# Brain proteome of K3 tauopathy mice versus wild-type mice

K3 mice carry a transgene for human tau (the 1N4R isoform with the frontotemporal dementia mutation K369I) and develop tau pathology. Brain hemispheres from vehicle-treated K3 mice were compared with those from vehicle-treated wild-type mice by isobaric-tag proteomics.

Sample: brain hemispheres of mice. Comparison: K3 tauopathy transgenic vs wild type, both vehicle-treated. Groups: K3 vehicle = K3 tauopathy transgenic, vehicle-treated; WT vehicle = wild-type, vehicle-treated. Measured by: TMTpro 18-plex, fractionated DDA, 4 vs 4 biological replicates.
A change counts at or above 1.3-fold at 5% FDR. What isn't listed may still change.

Of 5966 proteins tested, 5 were higher and 1 lower in “K3 vehicle” than in “WT vehicle”.

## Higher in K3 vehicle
Mapt (Microtubule-associated protein tau): 2.9-fold; Tubb5 (Tubulin beta-5 chain): 1.4-fold; Tubb4b (Tubulin beta-4B chain): 1.4-fold; Tuba1a (Tubulin alpha-1A chain): 1.3-fold; Tubb3 (Tubulin beta-3 chain): 1.3-fold.

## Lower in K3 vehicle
Plcb1 (1-phosphatidylinositol 4,5-bisphosphate phosphodiesterase beta-1): 1.6-fold.

The largest increase is in tau. Because human and mouse tau share many peptides, this rise largely reflects the human transgene. Several tubulins (beta-5, beta-4B, alpha-1A, beta-3) also rise modestly, and phospholipase C beta-1 is lower in the transgenic brain.